Deoxycholic acid 3-sulfate

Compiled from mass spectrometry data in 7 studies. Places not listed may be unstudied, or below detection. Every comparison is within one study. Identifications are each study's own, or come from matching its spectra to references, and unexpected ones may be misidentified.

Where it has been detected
* blood serum (Homo sapiens) [3 studies]
* feces (Homo sapiens) [1 study]
* urine (Homo sapiens) [1 study]
* cecum (Mus musculus) [1 study]
* stomach contents (Mus musculus) [1 study]
* mid small intestine contents (Mus musculus) [1 study]
* distal small intestine contents (Mus musculus) [1 study]
* cecal contents (Mus musculus) [1 study]
* colon contents (Mus musculus) [1 study]
* feces (Mus musculus) [1 study]
* feces (Mus musculus with Limosilactobacillus reuteri) [1 study]

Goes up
* serum of adults with cholelithiasis vs serum of adults | cholelithiasis with Liver Qi Stagnation syndrome vs healthy | 2.3x (n=30)
* serum of adults with cholelithiasis vs serum of adults | cholelithiasis with Liver-Gallbladder Damp-Heat syndrome vs healthy | 2.9x (n=28)